Title: NGLY1 (N-glycanase 1), Bos taurus

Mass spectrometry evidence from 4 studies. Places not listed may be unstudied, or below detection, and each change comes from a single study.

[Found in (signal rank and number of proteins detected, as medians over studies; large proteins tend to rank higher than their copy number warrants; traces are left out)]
- embryo: #720 of 1700 (1 study)
- 8-12 cell embryo: #860 of 1600 (1 study)
- kidney: #2200 of 5200 (1 study)

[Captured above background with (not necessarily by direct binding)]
- anti-alpha4s pull-down vs OX8 control antibody pull-down, in immunoprecipitates from bovine testis: 7.3x (n=4)